## MSMEG_1938 – Aminoglycoside phosphotransferase in Mycolicibacterium smegmatis [A0QTR6]

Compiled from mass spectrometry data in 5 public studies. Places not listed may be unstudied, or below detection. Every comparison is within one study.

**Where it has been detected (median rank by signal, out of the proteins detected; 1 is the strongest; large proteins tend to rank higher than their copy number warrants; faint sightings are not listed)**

cultured cells; #1400 of 3600 (5 studies, 1200 to 1700)

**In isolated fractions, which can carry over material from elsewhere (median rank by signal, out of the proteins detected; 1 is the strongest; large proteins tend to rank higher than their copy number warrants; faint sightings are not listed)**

cultured cells, ribosomes; #420 of 3100 (1 study)

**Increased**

heat shock 45 °C for 3 h vs 37 °C, wild type, in Mycolicibacterium smegmatis MC2 155 cultures grown in 7H9 medium: 2-fold (n=3)